## high mobility group nucleosome binding domain 1 (HMGN1) in Equus caballus [ENSECAP00000016634]

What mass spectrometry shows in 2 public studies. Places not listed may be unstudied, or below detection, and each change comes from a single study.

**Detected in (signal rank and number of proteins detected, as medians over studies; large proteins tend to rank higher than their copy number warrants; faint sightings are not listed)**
* right atrium; no. 2700 of 4800 (1 study)
* right ventricle; no. 2900 of 4600 (1 study)
* left ventricle; no. 2900 of 4500 (1 study)
* superficial digital flexor tendon; no. 3000 of 4600 (1 study)
* left atrium; no. 3100 of 4500 (1 study)